Title: trhO – tRNA uridine(34) hydroxylase, Streptococcus pneumoniae [P67330]

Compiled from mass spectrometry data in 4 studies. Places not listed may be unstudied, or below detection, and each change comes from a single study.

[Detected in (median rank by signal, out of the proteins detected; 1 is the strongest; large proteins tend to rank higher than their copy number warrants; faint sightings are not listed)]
- cultured cells — rank 200 of 1100 (4 studies, 91 to 500)

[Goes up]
- cultures of Streptococcus pneumoniae strain 4496 | RPMI with glucose vs serum | 3.9× (n=6)
- cultures of Streptococcus pneumoniae strain 4496 | RPMI with galactose vs serum | 3.1× (n=6)

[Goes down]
- Streptococcus pneumoniae strain BHN100 cultured to exponential phase | in vivo-mimicking metal medium (IVM-CDM) vs standard CDM | 4.7× (n=3)
- Streptococcus pneumoniae strain BHN418 cultured to exponential phase | in vivo-mimicking metal medium (IVM-CDM) vs standard CDM | 5.7× (n=3)
- Streptococcus pneumoniae serotype 2 strain D39 cells | SPD_0839 overexpression vs empty plasmid control | 2.6× (n=3)